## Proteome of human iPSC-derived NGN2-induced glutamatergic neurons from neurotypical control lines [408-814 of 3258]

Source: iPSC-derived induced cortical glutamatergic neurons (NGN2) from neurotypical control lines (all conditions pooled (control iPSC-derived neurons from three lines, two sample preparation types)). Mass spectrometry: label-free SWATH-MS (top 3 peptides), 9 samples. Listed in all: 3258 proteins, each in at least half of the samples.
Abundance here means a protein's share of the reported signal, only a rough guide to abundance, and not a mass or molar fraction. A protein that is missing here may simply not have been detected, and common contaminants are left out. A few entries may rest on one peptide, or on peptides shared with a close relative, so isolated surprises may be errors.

rank	symbol	share (ppm)
408	PSMB7	550
409	PFDN2	540
410	SYP	540
411	RNH1	540
412	GNS	540
413	SLC3A2	540
414	UQCRC1	540
415	BZW1	540
416	HMGA1	540
417	PRPF19	540
418	TXNDC17	540
419	RPS4X	540
420	PGRMC1	540
421	CSE1L	540
422	SAE1	540
423	POTEJ	540
424	SMC1A	530
425	DYNC1I2	530
426	UQCRC2	530
427	U2AF2	530
428	ACAT1	530
429	MSN	530
430	P4HB	530
431	COX5B	520
432	APMAP	520
433	COPB1	520
434	RAC1	520
435	IMPA1	520
436	ATP6V0A1	510
437	DDX39B	510
438	DDOST	510
439	OGA	510
440	PGM2L1	510
441	HNRNPA0	510
442	RPL24	510
443	SEPTIN6	510
444	PSMB5	500
445	CPSF1	500
446	SOD2	500
447	ATP5F1D	500
448	SF3B3	500
449	HDGF	500
450	RPS5	500
451	HYOU1	500
452	CLIC1	500
453	KLC1	500
454	DDX6	500
455	DARS1	500
456	CIAPIN1	500
457	DDB1	490
458	BANF1	490
459	RUVBL1	490
460	EWSR1	490
461	ATP5ME	490
462	PARP1	490
463	PSMA7	490
464	GOT1	490
465	SFXN3	490
466	PTGES3	490
467	RPL17	490
468	TP53BP1	490
469	IARS1	480
470	SEC22B	480
471	HSD17B12	480
472	TOP2B	480
473	MTCH2	480
474	DNM1	480
475	ARHGDIA	480
476	PDIA4	480
477	HADHB	480
478	HNRNPH2	480
479	IGF2BP3	480
480	SUCLA2	480
481	NDUFS1	480
482	LYPLA2	480
483	AP2A1	480
484	PDCD6IP	480
485	ANK2	480
486	PCYOX1	480
487	PSPC1	480
488	RPL36	480
489	RTCB	480
490	GDAP1	470
491	SNU13	470
492	PSMD13	470
493	NAP1L4	470
494	PSMD3	470
495	RAB2A	470
496	SF3B2	470
497	CORO1A	470
498	SH3PXD2B	470
499	APEX1	470
500	PRMT1	470
501	RPS21	460
502	DLD	460
503	HADHA	460
504	SLC25A4	460
505	HMGB1	460
506	SRI	460
507	VCL	460
508	TARDBP	460
509	NEDD8	450
510	USP7	450
511	QDPR	450
512	RPL15	450
513	NAPA	450
514	GNAQ	450
515	RPLP0	450
516	SLC25A11	450
517	CTNNA2	450
518	SSBP1	450
519	THRAP3	450
520	GARS1	450
521	TRIM71	450
522	ARPC5	450
523	RPL35A	440
524	OTUB1	440
525	API5	440
526	CDC37	440
527	SND1	440
528	PRKAR2B	440
529	ACADM	440
530	AK2	440
531	IMPDH2	440
532	SRSF9	440
533	ALYREF	440
534	RPL35	440
535	NSFL1C	440
536	ATP6V0D1	430
537	COX6C	430
538	DYNC1LI2	430
539	DECR1	430
540	NECAP1	430
541	PSMD12	430
542	PLBD2	430
543	NUDT3	430
544	SF3B1	430
545	RANBP1	430
546	GEMIN4	430
547	UBE2M	420
548	BCAT1	420
549	SUCLG1	420
550	VPS29	420
551	PSMD11	420
552	RPL19	420
553	SEPTIN9	420
554	CACNA2D1	420
555	PSMC1	420
556	RAB18	420
557	LRRC59	420
558	RALA	420
559	NDUFV2	420
560	PPA1	420
561	FH	420
562	TMPO	420
563	HMGCS1	420
564	ANP32B	420
565	EDC4	410
566	ACTN4	410
567	SLC25A13	410
568	COPB2	410
569	AHSA1	410
570	EDIL3	410
571	CYB5R3	410
572	CBX5	410
573	PSMD2	410
574	PRXL2A	410
575	RTRAF	410
576	ARL8A	410
577	LSM3	410
578	PSMD1	410
579	PSMB4	410
580	ATIC	410
581	PSMA2	410
582	DCTN1	410
583	PTPA	410
584	SEPTIN5	400
585	SF3A1	400
586	PPP1R7	400
587	SNRPD1	400
588	KIF5B	400
589	PUF60	400
590	EPRS1	400
591	CFL2	400
592	CLTB	400
593	NES	400
594	PGLS	400
595	PDXP	400
596	CADM1	400
597	SLC25A1	400
598	KIF2A	400
599	ELOB	400
600	ARL3	400
601	NUDC	390
602	EIF2S1	390
603	PGM1	390
604	PFDN6	390
605	ISYNA1	390
606	BLMH	390
607	CASP3	390
608	NARS1	390
609	ERP44	390
610	AP2M1	390
611	GGH	390
612	FDPS	390
613	NUDT21	390
614	RHOB	390
615	PABPC4	390
616	SSB	390
617	AHCYL1	390
618	PAK2	380
619	CTBP1	380
620	COPA	380
621	C1QBP	380
622	RPL21	380
623	RAB6A	380
624	UBE2I	380
625	HMGB2	380
626	DNAJC10	380
627	TPM4	380
628	ADD1	380
629	CRKL	380
630	SERPINB9	380
631	SKP1	380
632	ECH1	380
633	RPL3	380
634	SNRNP70	380
635	RPL18A	380
636	LSM2	380
637	LMAN2	380
638	GLUD1	380
639	PSMC6	380
640	TMEM33	380
641	DLAT	380
642	NASP	370
643	MARS1	370
644	STX7	370
645	CUTA	370
646	CUL3	370
647	RPL32	370
648	VBP1	370
649	NAGK	370
650	LANCL1	370
651	PRAF2	370
652	PTPN1	370
653	ELAVL2	370
654	BUB3	370
655	FARSB	370
656	GNAI2	360
657	TCERG1	360
658	RAB10	360
659	CTPS1	360
660	AK3	360
661	TRIM2	360
662	S100A11	360
663	NCSTN	360
664	CDC42	360
665	RPS23	360
666	PSMD7	360
667	COX6B1	360
668	GRB2	360
669	RARS1	360
670	AASDHPPT	360
671	DNAJC8	360
672	EIF4G2	360
673	ASAH1	360
674	ATP6V1F	360
675	GSK3B	360
676	ZNF207	360
677	TWF2	360
678	LRRC40	360
679	SEPTIN2	360
680	THY1	350
681	UBA2	350
682	DNM1L	350
683	RANGAP1	350
684	GNAI1	350
685	EIF3L	350
686	SGTA	350
687	RPL29	350
688	BCAP31	350
689	GTF2I	350
690	PPP3CA	350
691	CRABP1	350
692	RPS24	350
693	HARS1	350
694	CAPRIN1	350
695	MAP6	350
696	TARS1	350
697	ARCN1	350
698	DDX23	350
699	VAMP2	350
700	EZR	350
701	TMED10	350
702	CAMKV	350
703	RPL9	350
704	LAMP1	350
705	DNM3	350
706	MYO5A	340
707	CXADR	340
708	CMPK1	340
709	CMAS	340
710	EML4	340
711	FKBP4	340
712	TMSB10	340
713	SNRPE	340
714	ATAT1	340
715	TAGLN2	340
716	AKR1A1	340
717	PCBP3	340
718	CSNK2B	340
719	PEPD	340
720	AGK	340
721	DDAH1	340
722	CSTB	340
723	SEC31A	340
724	PPIL1	340
725	RPN2	340
726	SLC25A24	340
727	ELAVL3	340
728	IDH3A	340
729	SYT1	340
730	PHGDH	340
731	BSG	340
732	SPTBN2	340
733	ATP5PF	340
734	NUP93	340
735	DIABLO	340
736	TRA2A	340
737	TPR	340
738	NAP1L1	330
739	G6PD	330
740	MAP1A	330
741	HUWE1	330
742	DHCR24	330
743	VPS26A	330
744	LASP1	330
745	CPSF6	330
746	RAP1GDS1	330
747	SNX12	330
748	CADM2	330
749	PSMD6	330
750	NDUFV1	330
751	PDAP1	330
752	SFXN1	330
753	AP2A2	330
754	LYPLA1	330
755	PSMC5	330
756	RPS11	330
757	CTNND1	320
758	CALU	320
759	VAPB	320
760	PTBP2	320
761	TOMM70	320
762	NDUFS2	320
763	IPO5	320
764	GART	320
765	ELOC	320
766	CDC73	320
767	SEPTIN11	320
768	CYP51A1	320
769	CKAP5	320
770	RAB21	320
771	FAU	320
772	PLCH1	320
773	RO60	320
774	CKMT1A	320
775	CTNNB1	320
776	TRA2B	320
777	ANXA2	320
778	ITGB1	320
779	PSMD4	320
780	IST1	320
781	AP1G1	320
782	MPP2	320
783	NANS	320
784	PSMD14	320
785	XPNPEP1	320
786	HNRNPAB	310
787	PPP1CB	310
788	NDUFA4	310
789	CENPV	310
790	IDI1	310
791	LSM8	310
792	RAB32	310
793	SNRNP200	310
794	HSPH1	310
795	CACYBP	310
796	GLG1	310
797	NSDHL	310
798	TUBA1C	310
799	USP14	310
800	PRPF8	310
801	EFTUD2	310
802	UGP2	310
803	RPL10	310
804	PPIG	310
805	TNPO1	310
806	NDUFA5	310
807	NAPB	310
808	ABHD10	310
809	PDCD5	310
810	TSN	310
811	GRHPR	310
812	UGGT1	310
813	LARS1	300
814	EIF5	300